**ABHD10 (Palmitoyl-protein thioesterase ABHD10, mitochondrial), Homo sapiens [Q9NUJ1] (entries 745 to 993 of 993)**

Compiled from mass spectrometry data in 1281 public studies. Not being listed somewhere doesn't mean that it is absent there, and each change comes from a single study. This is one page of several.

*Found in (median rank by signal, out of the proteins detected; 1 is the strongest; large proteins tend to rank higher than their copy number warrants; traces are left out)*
HFFF2 cells [#4400 of 6700 (1 study)]

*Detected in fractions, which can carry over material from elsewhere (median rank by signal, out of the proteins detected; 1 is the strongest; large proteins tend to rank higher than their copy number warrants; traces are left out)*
HEK293T cells, mitochondria [#160 of 2800 (3 studies, 120 to 380)]
SH-SY5Y cells, mitochondria [#170 of 3000 (1 study)]
U2OS cells, mitochondrial membranes [#210 of 3600 (1 study)]
liver, mitochondria [#96 of 520 (1 study)]
PC-3 cells, membranes [#290 of 4600 (1 study)]
U2OS cells, mitochondria [#200 of 2100 (1 study)]
U2OS cells, mitochondria-enriched membranes [#300 of 3900 (1 study)]
MDS-L cells, nucleus [#260 of 2400 (1 study)]
HCT116 cells, cytoplasm [#290 of 3000 (2 studies, 240 to 340)]
angular gyrus, Sarkosyl-soluble fraction [#340 of 4000 (1 study)]
HCT116 cells, nucleus [#360 of 3500 (3 studies, 160 to 600)]
HCT116 cells, mitochondria [#330 of 1900 (2 studies, 150 to 500)]
HEK293F cells, microsomes [#450 of 3500 (1 study)]
HEK293 cells, nucleoplasm [#480 of 4000 (1 study)]
fibroblasts, mitochondria [#440 of 2300 (1 study)]
angular gyrus, sarkosyl-insoluble fraction [#790 of 7500 (1 study)]
retinal pigment epithelium, mitochondria-enriched fraction [#590 of 4100 (1 study)]
HCT116 cells, culture medium [#480 of 2500 (1 study)]
glomerulus, cellular fraction [#460 of 2300 (1 study)]
HEK293 cells, mitochondria [#560 of 3100 (6 studies, 140 to 830)]
iPSC-derived cortical neurons, insoluble fraction [#590 of 3200 (1 study)]
HAP1 cells, mitochondria [#540 of 2700 (1 study)]
HCT116 cells, membranes [#620 of 3100 (2 studies, 450 to 790)]
umbilical vein endothelial cells, mitochondria [#620 of 2900 (1 study)]
MIA PaCa-2 cells, soluble fraction [#510 of 2000 (1 study)]
kidney tubulointerstitium, cellular fraction [#520 of 2000 (1 study)]
umbilical vein endothelial cells, mitochondria (Homo sapiens with Acinetobacter baumannii) [#580 of 2600 (1 study)]
substantia nigra, neuromelanin granules [#490 of 1800 (1 study)]
engineered vascular tissue, ECM-enriched extract (guanidine) [#1100 of 7800 (1 study)]
LAPC-4 cells, extracellular vesicles [#950 of 5600 (1 study)]
fibroblasts, mitochondria-enriched membranes [#720 of 3100 (1 study)]
LNCaP cells, extracellular vesicles [#900 of 3800 (1 study)]
engineered vascular tissue, soluble extract [#1300 of 8100 (1 study)]
HEK293F cells, cytoplasm [#1200 of 5700 (1 study)]
kidney organoids, cellular fraction [#1000 of 4100 (1 study)]
cerebral cortex, synaptoneurosomes [#1200 of 5400 (1 study)]
liver, low-speed pellet [#1000 of 3600 (1 study)]
MDA-MB-231 cells, membranes [#1100 of 4300 (1 study)]
glioblastoma cells, mitochondria-associated membranes [#1500 of 7500 (1 study)]
HEK293 cells, soluble fraction [#1100 of 4200 (1 study)]
SW480 cells, culture medium [#1300 of 5100 (1 study)]
hippocampus, lysis buffer extract [#1300 of 4300 (1 study)]
metastatic melanoma tissue, extracellular vesicles [#1500 of 6000 (1 study)]
brain white matter, myelin [#1300 of 4600 (1 study)]
IMR-90 cells, soluble fraction [#1700 of 7100 (1 study)]
spinal cord, synaptoneurosomes [#1500 of 5500 (1 study)]
fibroblasts, organelles [#1700 of 6700 (1 study)]
fibroblasts, nucleus [#1800 of 6600 (1 study)]
fibroblasts, organelles (Homo sapiens with Murine respirovirus) [#1900 of 6700 (1 study)]

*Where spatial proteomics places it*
mitochondrion [U2OS cells, NCI-H1975 cells, Flp-In 293 cells, MRC-5 cells, fibroblasts, HFFF2 cells, liver, HEK293 cells, SGBS adipocytes, THP-1 cells, iNeurons, iPSC-CMs, CFBE41o- cells, A549 cells]

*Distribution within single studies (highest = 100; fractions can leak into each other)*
prostate cancer cell lines 100, biliary tract cancer cell lines 88, bone cancer cell lines 79, pancreas cancer cell lines 76, down to soft tissue cancer cell lines 49
HCC1569 cells 100, HCC70 cells 87, HCC1937 cells 79, SK-BR-3 cells 70, down to HCC1187 cells 46
HCC1419 cells 100, BT-20 cells 96, T47D cells 63, HCC1143 cells 61, down to MCF7 cells 49
HCC2157 cells 100, HCC1937 cells 69, MDA-MB-453 cells 61, MDA-MB-231 cells 61, down to MDA-MB-468 cells 46
cortical neurons 100, neural progenitor cells 59, induced pluripotent stem cells 8
hepatocytes 100, Kupffer cells 28, liver sinusoidal endothelial cells 10, hepatic stellate cells 8
SET-2 cells 100, Kasumi-1 cells 96, ME-1 cells 95, HL-60 cells 94, down to SD-1 cells 25
SK-MEL-3 cells 100, G-361 cells 50, A375 cells 33, SK-MEL-1 cells 31, down to RPMI-7951 cells 20
COG-LL-355h cells 100, Kasumi-10 cells 78, MN-60 cells 66, BE-13 cells 63, down to 697 cells 15
MKN cells 100, NUGC cells 45, HFE cells 40
HUVEC 100, iPSC-derived endothelial cells 93, induced pluripotent stem cells 41
fractions of trophectoderm stem cells: nanovesicles 100, whole 49
HCT116 cells 100, HEK293T cells 34, RPE1 cells 25, U2OS cells 23
SNU-182 cells 100, HepG2 cells 84, Hep3B cells 67, Huh7 cells 64, down to HLE cells 31
Jurkat cells 100, NCI-H1975 cells 91, SK-MEL-2 cells 83, A431 cells 75, down to K562 cells 30
Panc 10.05 cells 100, SW1990 cells 46, AsPC-1 cells 37, HPAC cells 32, down to MIA PaCa-2 cells 12
LNCaP cells 100, HEK293 cells 33, HepG2 cells 33, RKO cells 29, down to MCF7 cells 9
SNU-182 cells 100, HepG2 cells 84, Hep3B cells 67, Huh7 cells 64, down to PH5CH-LTm cells 25
KURAMOCHI cells 100, CaOV3 cells 82, SK-OV-3 cells 66, ES-2 cells 61, down to A2780 cells 31
NOMO-1 cells 100, MOLM-16 cells 87, K562 cells 33
fractions of MDA-MB-231 cells: motile vesicles 100, blebbisomes 55, large extracellular vesicles 13, small extracellular vesicles 6

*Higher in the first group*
human 22Rv1 prostate cancer cells vs human RWPE-1 benign prostate epithelial cells | 22Rv1 prostate cancer cells vs benign RWPE-1 cells, both in MEM | 2.7x (n=3)
human bone marrow-derived mesenchymal stromal cells expanded in culture | adipogenic differentiation (14 days) vs undifferentiated | 1.7x (n=5)
human cerebral organoids derived from stem cells | day 25 vs day 0 of differentiation | 1.4x (n=4)
human cerebral organoids derived from stem cells | day 43 vs day 0 of differentiation | 1.4x (n=4)
human cerebral organoids derived from stem cells | day 70 vs day 0 of differentiation | 1.6x (n=4)
human cerebral organoids derived from stem cells | day 120 vs day 0 of differentiation | 1.6x (n=4)
cortical neurons differentiated from human induced pluripotent stem cells vs neural progenitor cells differentiated from human induced pluripotent stem cells | neurons vs neural progenitor cells | 1.6x (n=6)
10-week cortical organoids differentiated from human induced pluripotent stem cells vs human induced pluripotent stem cells (UCLiOO017-A-1 line) | cortical organoids (IDMA medium) vs undifferentiated iPSCs | 1.8x (n=3)
10-week cortical organoids differentiated from human induced pluripotent stem cells vs human induced pluripotent stem cells (UCLiOO017-A-1 line) | cortical organoids (BrainPhys medium) vs undifferentiated iPSCs | 2.4x (n=3)
normal human dermal fibroblasts cultured in vitro | conversion into adipocyte-like cells vs non-converted fibroblasts | 2.1x (n=6)
human neocortex-derived neuroepithelial stem cell cultures | 30 days of differentiation vs undifferentiated stem cells | 6.7x (n=3)
human neocortex-derived neuroepithelial stem cell cultures | 60 days of differentiation vs undifferentiated stem cells | 9.7x (n=3)
human neocortex-derived neuroepithelial stem cell cultures | 90 days of differentiation vs undifferentiated stem cells | 8.7x (n=3)
human neocortex-derived neuroepithelial stem cell cultures | 120 days of differentiation vs undifferentiated stem cells | 8x (n=2)
adipocytes differentiated in culture from stromal vascular fraction cells of human subcutaneous adipose tissue | rosiglitazone vs solvent control | 2.6x (n=7)
embryoid bodies differentiated from human H9 embryonic stem cells vs human H9 embryonic stem cells | embryoid body differentiation vs undifferentiated stem cells | 1.3x (n=3)
patient-derived GNS166 glioma stem cells cultured as adherent neural stem cell cultures | 5 µM FRB56 vs untreated | 1.5x (n=4)
human HCT116 colorectal cancer cells | BRG1 knockout after 8 months vs early time point | 1.4x (n=2)
human HEK293 cells | MRPS27 knockout vs wild type | 1.6x (n=4)
human HEK293T cells | MG132 vs DMSO in cysteine-free medium | 1.5x (n=4)
human hematopoietic stem cells cultured ex vivo | day 11 vs day 7 of culture | 2.9x (n=4)
human induced pluripotent stem cells undergoing hepatogenic differentiation | day 12 of hepatogenic differentiation vs day 0 undifferentiated | 2.4x (n=4)
human induced pluripotent stem cells undergoing hepatogenic differentiation | day 12 of HC3X differentiation vs day 0 undifferentiated | 3.1x (n=4)
human induced pluripotent stem cells undergoing hepatogenic differentiation | day 20 of HC3X differentiation vs day 0 undifferentiated | 4.5x (n=4)
human HMC3 microglial cells | narciclasine (24 h) vs DMSO | 1.7x (n=3)
human HMC3 microglial cells | Torin2 (24 h) vs DMSO | 2x (n=3)
NP-40-insoluble fraction of human IMR90 lung fibroblasts | replicative senescent vs proliferative | 1.8x (n=4)
induced hepatocytes differentiated from human iPSCs in culture vs human induced pluripotent stem cells | induced hepatocytes vs iPSCs, both control | 2.2x (n=5)
human hiPSC-derived Ngn2-induced neurons vs human hiPSCs | Ngn2-induced neurons (18 days) vs hiPSCs | 3.9x (n=2)
H9 human embryonic stem cells differentiating into induced neurons by NGN2 induction | day 2 vs day 0 of neuronal differentiation | 1.9x (n=2)
H9 human embryonic stem cells differentiating into induced neurons by NGN2 induction | day 4 vs day 0 of neuronal differentiation | 2.4x (n=2)
H9 human embryonic stem cells differentiating into induced neurons by NGN2 induction | day 6 vs day 0 of neuronal differentiation | 2.6x (n=2)
H9 human embryonic stem cells differentiating into induced neurons by NGN2 induction | day 8 vs day 0 of neuronal differentiation | 2.6x (n=2); this study has 3 more such comparisons
human iPSC-derived NGN2-induced glial-free excitatory neurons (igNeurons) differentiated from iPSCs | 9 days of differentiation vs undifferentiated iPSCs | 3.7x (n=3)
human iPSC-derived NGN2-induced glial-free excitatory neurons (igNeurons) differentiated from iPSCs | day 40 neurons vs undifferentiated iPSCs | 7.5x (n=3)
human iPSC-derived cells carrying doxycycline-inducible NGN2, cultured feeder-free | day 7 of neuronal induction vs undifferentiated iPSCs | 3.6x (n=3)
human iPSC-derived cells carrying doxycycline-inducible NGN2, cultured feeder-free | day 14 of neuronal induction vs undifferentiated iPSCs | 3.7x (n=3)
infrarenal abdominal aorta tissue from human adults | aneurysm tissue without thrombus vs control aorta | 1.6x (n=5)
human iPSC-derived cardiomyocytes | day 60 vs day 5 of maturation, wild type | 3.7x (n=3)
human iPSC-derived cardiomyocytes | day 60 vs day 5 of maturation, cTnC D65A mutant | 2.5x (n=3)
human iPSC-derived endothelial cells vs human induced pluripotent stem cells | iPSC-derived endothelial cells (day 21) vs undifferentiated iPSCs | 2.3x (n=3)
human induced pluripotent stem cells differentiated into keratinocytes in culture | day 17 of differentiation vs day 0 | 1.8x (n=5)
human KOLF2.1J iPSCs differentiated into neurons in culture | day 3 of neuronal differentiation vs undifferentiated iPSCs | 1.7x (n=5)
human KOLF2.1J iPSCs differentiated into neurons in culture | day 7 of neuronal differentiation vs undifferentiated iPSCs | 2.7x (n=5)
human KOLF2.1J iPSCs differentiated into neurons in culture | day 10 of neuronal differentiation vs undifferentiated iPSCs | 3x (n=5)
human KOLF2.1J iPSCs differentiated into neurons in culture | day 14 of neuronal differentiation vs undifferentiated iPSCs | 3.6x (n=5); this study has 2 more such comparisons
human NGN3-inducible iPSC-derived neurons (NGN3m line) differentiated in culture | day 3 vs day 0 of doxycycline-induced NGN3 differentiation | 2.1x (n=3)
human NGN3-inducible iPSC-derived neurons (NGN3m line) differentiated in culture | day 5 vs day 0 of doxycycline-induced NGN3 differentiation | 3.4x (n=3)
human NGN3-inducible iPSC-derived neurons (NGN3m line) differentiated in culture | day 5 vs day 3 of doxycycline-induced NGN3 differentiation | 1.6x (n=3)
human Ff-I01 iPSCs differentiated into hepatocyte-like cells in 2D culture | day 7 of differentiation vs day 0 iPSCs | 1.4x (n=3)
human Ff-I01 iPSCs differentiated into hepatocyte-like cells in 2D culture | day 9 of differentiation vs day 0 iPSCs | 1.4x (n=3)
human Ff-I01 iPSCs differentiated into hepatocyte-like cells in 2D culture | day 11 of differentiation vs day 0 iPSCs | 1.6x (n=3)
human Ff-I01 iPSCs differentiated into hepatocyte-like cells in 2D culture | day 13 of differentiation vs day 0 iPSCs | 2.8x (n=3); this study has 2 more such comparisons
human K562 cells with SNORD127 gene inactivated | PMA vs untreated, in SNORD127-inactivated cells | 2x (n=3)
human K562 cells with SNORD98 gene inactivated | PMA vs untreated, in SNORD98-inactivated cells | 1.6x (n=4)
human K562 cells with SNORD91A gene inactivated | PMA vs untreated, in SNORD91A-inactivated cells | 1.8x (n=4)
immortalized human KM155C25 skeletal muscle satellite cells | differentiation day 1 (24 h) vs proliferating myoblasts (day -1) | 1.4x (n=3)
immortalized human KM155C25 skeletal muscle satellite cells | differentiation day 2 (48 h) vs proliferating myoblasts (day -1) | 1.3x (n=3)
immortalized human KM155C25 skeletal muscle satellite cells | differentiation day 3 (72 h) vs proliferating myoblasts (day -1) | 1.5x (n=3)
immortalized human KM155C25 skeletal muscle satellite cells | differentiation day 4 (96 h) vs proliferating myoblasts (day -1) | 1.6x (n=3)
human LNCaP prostate cancer cells vs human RWPE-1 benign prostate epithelial cells | LNCaP prostate cancer cells vs benign RWPE-1 cells, both in MEM | 3.3x (n=3)
human LNCaP cells | compound T (48 h) vs DMSO | 1.7x (n=3)
human LUHMES cells differentiated towards neurons in culture | day 15 of differentiation vs day 0, wild type | 2.7x (n=3)
human MDA-MB-231 breast cancer cells | palbociclib (7 days) vs DMSO, in serum-containing medium | 1.3x (n=2)
human MDA-MB-231 breast cancer cells | palbociclib (7 days) vs DMSO, serum-free medium for the last 24 h | 1.3x (n=3)
human MHH-ES-1 Ewing sarcoma cells with doxycycline-inducible EWSR1-FLI1 shRNA | doxycycline-induced EWSR1-FLI1 knockdown vs untreated | 1.9x (n=3)
human MM.1S multiple myeloma cells | E14 (1 µM, 18 h) vs DMSO | 2.3x (n=4)
human MOLM-14 acute myeloid leukemia cells | 100 nM crenolanib vs DMSO control | 1.4x (n=3)
human MOLM-14 acute myeloid leukemia cells | crenolanib plus HPI-1 combination vs DMSO control | 1.3x (n=3)
neural progenitor cells differentiated from human induced pluripotent stem cells vs human induced pluripotent stem cells | neural progenitor cells vs pluripotent stem cells | 7.3x (n=6)
human PANC-1 pancreatic cancer cells | RMC-7977 (168 h) vs DMSO | 1.5x (n=3)
pancreatic cells differentiated in vitro from human embryonic stem cell line HUES8 | day 59 duct-like organoids vs day 13 pancreatic progenitors | 2x (n=3)
human PaTu-8902 pancreatic cancer cells | 500 nM brequinar (7 days) vs DMSO | 1.3x (n=3)
human PaTu-8902 pancreatic cancer cells | 5 uM brequinar (7 days) vs DMSO | 1.3x (n=3)
human PaTu-8988T pancreatic cancer cells | 5 uM brequinar (24 h) vs DMSO | 1.4x (n=3)
human PC3 prostate cancer cells vs human RWPE-1 benign prostate epithelial cells | PC3 prostate cancer cells vs benign RWPE-1 cells, both in MEM | 1.7x (n=3)
human ReNcell neural stem cells differentiated into neurons | day 8 vs day 0 of neuronal induction, 2D culture | 1.7x (n=2)
human ReNcell neural stem cells differentiated into neurons | day 18 vs day 0 of neuronal induction, 2D culture | 2.3x (n=2)
human ReNcell neural stem cells differentiated into neurons | day 3 vs day 0 of neuronal induction, 3D culture | 1.5x (n=2)
human ReNcell neural stem cells differentiated into neurons | day 8 vs day 0 of neuronal induction, 3D culture | 1.6x (n=2)
human ReNcell neural stem cells differentiated into neurons | day 18 vs day 0 of neuronal induction, 3D culture | 1.6x (n=2)
human RWPE-1 benign prostate epithelial cells | KSFM vs MEM culture medium in RWPE-1 cells | 1.6x (n=3)
human SH-SY5Y neuroblastoma cells | retinoic acid in 10% FBS for 6 days vs undifferentiated | 1.8x (n=3)
human SH-SY5Y neuroblastoma cells | retinoic acid then retinoic acid plus TPA in 3% FBS for 6 days vs undifferentiated | 1.6x (n=3)
human SH-SY5Y neuroblastoma cells | differentiation for 10 days vs undifferentiated, wild type | 1.7x (n=3)
human pluripotent stem cells differentiating into cerebral organoids | 8 days vs 0 min of differentiation | 1.6x (n=4)
patient-derived SU-DIPGXIII diffuse midline glioma cells | FB23-2 (8 µM, 24 h) vs DMSO | 2.3x (n=3)
human SW620 colorectal cancer cells | oxaliplatin vs untreated, both with OGT knockdown | 1.7x (n=3)
PMA-differentiated human THP-1 macrophages | MVA infection (12 h) vs mock-infected (12 h) | 1.4x (n=2)
PMA-differentiated human THP-1 macrophages | MVA infection with cytosine arabinoside (12 h) vs mock-infected (12 h) | 1.4x (n=2)
human naive pluripotent stem cells differentiated in 2D culture toward trophectoderm | 2% DMSO vs N2B27 medium without DMSO | 1.7x
human U251 glioblastoma cells under continuous temozolomide treatment | temozolomide for 6 days vs untreated | 2.4x (n=5)
human U251 glioblastoma cells under continuous temozolomide treatment | temozolomide for 10 days vs untreated | 2x (n=5)
chromatin fraction of human U2OS cells | H2O2 (60 min) vs untreated | 1.5x (n=4)
human U937 promonocytic cells | DON vs untreated | 1.5x (n=3)
human U937 promonocytic cells | DON plus prostratin vs untreated | 1.6x (n=3)
human UM-Chor1 chordoma cells expressing Cas9 | TBXT-inhibiting DARPin D4 vs control DARPin E3_5, both with non-targeting sgRNA | 1.7x (n=3)
human UM-Chor1 chordoma cells expressing Cas9 | TBXT-inhibiting DARPin D4 vs control DARPin E3_5, both with IGFBP3 knockout | 1.6x (n=3)
tissue-engineered human veins | reconditioning with whole blood vs decellularized | 1.4x (n=15)

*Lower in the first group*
extracellular vesicles isolated from human amniotic fluid | term vs second trimester gestation | 2.3x (n=6)
primary human brain astrocytes cultured from healthy cortical tissue | SARS-CoV-2 infection vs mock | 1.3x (n=3)
primary B cells isolated from human peripheral blood and cultured | EBV infection (4 days) vs uninfected | 1.8x (n=3)
primary B cells isolated from human peripheral blood and cultured | EBV infection (7 days) vs uninfected | 2.1x (n=3)
primary B cells isolated from human peripheral blood and cultured | EBV infection (14 days) vs uninfected | 2x (n=3)
primary B cells isolated from human peripheral blood and cultured | EBV infection (28 days) vs uninfected | 1.9x (n=3)
large extracellular vesicles isolated from blood plasma of healthy adults | 7 days storage vs immediate processing, citrate tube | quantified only in Citrate 0 d (n=3)
engineered cardiac microtissues from human embryonic stem cell-derived cardiomyocytes and fibroblasts | hESC-macrophage engraftment vs no macrophages, day 14 | 1.5x (n=9)
primary chronic lymphocytic leukemia B cells from peripheral blood of patients, cultured ex vivo | 96 h after BCR stimulation vs before stimulation | 1.8x (n=6)
human EW-3 Ewing sarcoma cells with doxycycline-inducible EWSR1-ERG shRNA | doxycycline-induced EWSR1-ERG knockdown vs untreated | 1.7x (n=3)
microdissected parenchymal regions of pancreas from pancreatic ductal adenocarcinoma patients | neoplastic parenchyma vs histologically healthy acinar parenchyma | 2.3x (n=9)
human NCI-H1299 lung adenocarcinoma cells | PFN1 overexpression vs empty vector | 2.4x (n=3)
human HCT116 colorectal carcinoma cells | auranofin vs untreated control | 1.7x (n=3)
hepatic progenitor cells (day 9 of differentiation) derived from human embryonic stem cells | HNF4A DNA-binding domain deletion vs wild type, at day 9 | 1.6x (n=4)
immature hepatocytes (day 16 of differentiation) derived from human embryonic stem cells | HNF4A DNA-binding domain deletion vs wild type, at day 16 | 2.6x (n=4)
human HT-29 colorectal adenocarcinoma cells | 25 µM mitragynine (24 h) vs DMSO vehicle | 1.8x (n=5)
human HT-29 colorectal adenocarcinoma cells | 50 µM mitragynine (24 h) vs DMSO vehicle | 1.9x (n=5)
laser-microdissected inner epidermis (excluding stratum corneum) of human skin biopsies | lesional vs non-lesional skin of psoriasis patients | 1.6x (n=8)
laser-microdissected inner epidermis (excluding stratum corneum) of human skin biopsies | lesional psoriasis skin vs healthy control skin | 1.9x (n=8)
human K029A melanoma cells | chronic BRAF-inhibitor resistant vs parental, both DMSO-treated | 1.5x (n=3)
liver tissue from patients with hepatocellular carcinoma | hepatocellular carcinoma tumor vs adjacent non-tumor tissue | 1.7x (n=124)
RIPA-soluble protein fraction of human liver tissue | severe alcohol-related hepatitis vs healthy liver | 1.6x (n=11)
RIPA-soluble protein fraction of human liver tissue | alcohol-related cirrhosis vs healthy liver | 1.5x (n=11)
monocyte-derived myeloid cells from healthy human blood donors vs monocytes from healthy human blood donors | M1 macrophages vs monocytes | 1.9x (n=3)
monocyte-derived myeloid cells from healthy human blood donors vs monocytes from healthy human blood donors | M2 macrophages vs monocytes | 1.9x (n=3)
human MDA-MB-231 triple-negative breast cancer cells | TR-57 (150 nM, 48 h) vs DMSO vehicle | 2.3x (n=11)
formalin-fixed paraffin-embedded pancreas tissue from people | pancreatoblastoma vs normal | 1.9x (n=9)
formalin-fixed paraffin-embedded pancreas tissue from people | pancreatic ductal adenocarcinoma vs normal | 2.8x (n=9)
human induced pluripotent stem cell-derived retinal pigment epithelium monolayers | 48 h after enzymatic dissociation vs undissociated monolayer | 1.5x (n=3)
human SK-BR-3 breast cancer cells | lapatinib plus human serum vs lapatinib alone | 1.5x (n=2)
human SKOV3-IP1 ovarian cancer cells | 500 nM decitabine vs untreated | 1.5x (n=3)
culture supernatant of human THP-1 cells | TNF plus cycloheximide (24 h) vs before treatment | 1.7x (n=4)
human WERI-RB1 retinoblastoma cells | etoposide-resistant WERI-ETOR vs parental WERI-RB1 | 1.7x (n=5)

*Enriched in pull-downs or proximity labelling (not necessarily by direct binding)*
streptavidin pull-downs of biotinylated proteins from human HCT116 cells expressing endogenous miniTurbo fusions | TOM20-miniTurbo BioID vs CPT1A-miniTurbo BioID control | 17x (n=2)
affinity enrichments from human HEK293 cell extracts | ubiquitin bait vs empty beads | 4.3x (n=3)
affinity enrichments from human HEK293 cell extracts | pS65-ubiquitin bait vs empty beads | 3.4x (n=3)
affinity enrichments from human HEK293 cell extracts | non-hydrolyzable pS65-ubiquitin bait vs empty beads | 3.9x (n=3)
streptavidin pull-downs of biotinylated proteins from mitochondria of human HEK293 Flp-In T-REx cells expressing BirA* fusions | GTPBP8 S124A-BirA* vs mitochondrial targeting sequence-BirA* control | quantified only in S124A BioID (n=3)
streptavidin pull-downs of probe-labelled HEK293 cell lysate | alkyne probe ABP865 pull-down vs DMSO | quantified only in Probe ABP865 (n=3)
antibody-guided proximity-labeling pull-downs from human HEK293T cells | anti-SSBP1 antibody vs control IgG | 8.1x (n=3)
antibody-guided proximity-labeling pull-downs from human HEK293T cells | anti-TOMM20 antibody vs control IgG | 4.8x (n=3)
Strep-Tactin pull-downs from human HEK293T cell lysate | ubiquitin pull-down vs empty beads | 8.2x (n=3)
Strep-Tactin pull-downs from human HEK293T whole cell extract | Strep-tagged ubiquitin pull-down vs empty beads | 3.2x (n=3)
anti-myc pull-downs from human HEK293T cells | EMC1-myc (Bpa variants) pull-down vs empty vector control | 2.8x (n=4)
probe-labelled protein enrichments from human HEK293T cells | proN6pA probe (100 µM) vs DMSO | 3.4x (n=4)
anti-HA pull-downs from human HepG2-NTCP cells transfected with empty vector or HA-tagged hepatitis B virus core protein | HBc-HA pull-down vs empty vector control pull-down | quantified only in HBc-HA (n=3)
probe-labelled proteins enriched by NeutrAvidin pull-down from human Jurkat cells | probe 5b (2 µM, 1 h) vs DMSO | 4.3x (n=3)
probe-labelled proteins enriched by NeutrAvidin pull-down from human Jurkat cells | probe 5d (2 µM, 1 h) vs DMSO | 4.4x (n=3)
normal tumor-adjacent lung tissue of non-small cell lung cancer patients | probe-labelled vs no-probe control, in normal tumor-adjacent tissue | quantified only in NTA probe (n=10)
lung tumor tissue of non-small cell lung cancer patients | probe-labelled vs no-probe control, in tumor tissue | quantified only in Tumor probe (n=10)
affinity enrichments from human SH-SY5Y cell extracts | ubiquitin bait vs empty beads | quantified only in Ub (n=3)

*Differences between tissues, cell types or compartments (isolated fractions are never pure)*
extracellular vesicles isolated by density gradient from postmortem brain tissue of individuals with Alzheimer's disease | density fraction 7 (mitochondria-enriched EVs) vs fraction 4 (endo-lysosomal-enriched EVs) | 2.6x higher (n=8)
Homo sapiens CD4+ T cells | membrane/organelle fraction vs cytosol, resting cells | 3.9x higher (n=3)
Homo sapiens | CD8+ T cells vs B cells | 1.6x lower (n=4)
cortical brain tissue of healthy adult humans | isolated cerebral vessels vs bulk cortical tissue | 2.9x higher (n=4)
conditioned medium of human DiFi colorectal cancer cells | supermeres vs extracellular vesicle pellet, 3D culture | 8.8x lower (n=3)
laser-microdissected epithelial cells from human fallopian tube lesions and high-grade serous carcinoma | FOXJ1-positive vs FOXJ1-negative epithelium | 1.6x higher (n=25)
Homo sapiens | fibroblasts vs embryonic stem cells | 1.5x higher (n=3)
laser-capture microdissected formalin-fixed lung tissue from humans | fibroblastic foci vs IPF alveoli | 10x lower (n=12)
Homo sapiens | foreskin fibroblasts vs H9 embryonic stem cells | 1.4x higher (n=3)
Homo sapiens | HCT116 vs HCT15 cells, both with BSA vehicle | 3.1x higher (n=6)
Homo sapiens HEK293F cells | nuclear fraction vs cytoplasmic fraction | 6.6x lower (n=4)
Homo sapiens | hepatic stellate cells vs hepatocytes | 7.6x lower (n=3)
Homo sapiens | HepG2 cells vs PH5CH hepatocytes | 2.5x higher (n=3)
Homo sapiens | HUVECs vs iPSCs | 2.4x higher (n=3)
extracellular vesicles from conditioned medium of human Jurkat cells | 30,000 g pellet vs 10,000 g pellet | 7.1x lower (n=3)
extracellular vesicles from conditioned medium of human Jurkat cells | 100,000 g pellet vs 10,000 g pellet | 11x lower (n=3)
Homo sapiens | KURAMOCHI vs OVSAHO cells | 2x higher (n=6)
Homo sapiens | KURAMOCHI vs NIHOVCAR3 cells | 1.6x higher (n=6)
Homo sapiens | liver sinusoidal endothelial cells vs hepatocytes | 9.8x lower (n=3)
extracellular vesicles from human MDA-MB-231 breast cancer cells | MoVes vs small EVs | 17x higher (n=3)
human neural stem cells | nucleus vs cytosol | 1.6x lower (n=4)
Homo sapiens | hSYN1::dTomato+ neurons vs SOX2::EGFP+ progenitors at day 40 | 1.4x higher (n=3)
Homo sapiens | hSYN1::dTomato+ neurons vs SOX2::EGFP+ progenitors at day 60 | 1.6x higher (n=3)
Homo sapiens | hSYN1::dTomato+ neurons vs SOX2::EGFP+ progenitors at day 90 | 2x higher (n=3)
Homo sapiens | hSYN1::dTomato+ neurons vs SOX2::EGFP+ progenitors at day 120 | 1.4x higher (n=3)
Homo sapiens | stroma vs tumor epithelium | 1.8x lower (n=15)

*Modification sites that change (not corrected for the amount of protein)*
Y215 phosphotyrosine (Q9NUJ1): orthotopic xenograft tumours of human HPAF-II pancreatic cancer cells in NSG mice | ETC-159 (56 h) vs vehicle | quantified only in vehicle (n=5)